# PA1730 Circularly permuted ATP-grasp type 2 domain-containing protein, Pseudomonas aeruginosa

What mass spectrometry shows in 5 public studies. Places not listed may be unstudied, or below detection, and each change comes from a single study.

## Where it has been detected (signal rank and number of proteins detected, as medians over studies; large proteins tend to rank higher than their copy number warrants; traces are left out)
• cultured cells — rank 2300 of 3800 (3 studies, 1800 to 2500)

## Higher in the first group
• hydrogen peroxide (2 h) vs untreated 2 h control, in Pseudomonas aeruginosa clinical isolate LESB58 grown in cation-adjusted Mueller-Hinton broth: 2.6-fold (n=4)

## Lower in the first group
• oxaborole-resistant mutant 10 vs wild type, in Pseudomonas aeruginosa cultured in LB medium to early stationary phase: 2-fold (n=4)
• oxaborole-resistant mutant 11 vs wild type, in Pseudomonas aeruginosa cultured in LB medium to early stationary phase: 1.8-fold (n=4)

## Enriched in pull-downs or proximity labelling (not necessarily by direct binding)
• heme probe IW39 vs DMSO, cells grown in minimal medium, in probe-labelled, biotin-enriched proteins from Pseudomonas aeruginosa PAO1 cells: 2-fold (n=4)